## gpmI, 2,3-bisphosphoglycerate-independent phosphoglycerate mutase in Helicobacter pylori

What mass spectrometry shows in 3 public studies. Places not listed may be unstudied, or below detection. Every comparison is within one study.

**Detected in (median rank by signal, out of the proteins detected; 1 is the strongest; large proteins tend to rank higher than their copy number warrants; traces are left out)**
- cultured cells; rank 450 of 1100 (3 studies, 420 to 740)

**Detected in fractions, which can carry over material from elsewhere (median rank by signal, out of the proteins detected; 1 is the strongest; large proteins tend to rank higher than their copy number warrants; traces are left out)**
- cultured cells, shaving supernatant; rank 210 of 800 (1 study)

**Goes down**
- trypsin shaving vs no trypsin, 10 min, unfixed cells — shaving supernatant of live Helicobacter pylori strain J99 cells — 1.7x (n=4)
- trypsin shaving vs no trypsin, 20 min, unfixed cells — shaving supernatant of live Helicobacter pylori strain J99 cells — 2.1x (n=4)
- trypsin shaving vs no trypsin, 30 min, unfixed cells — shaving supernatant of live Helicobacter pylori strain J99 cells — 1.8x (n=4)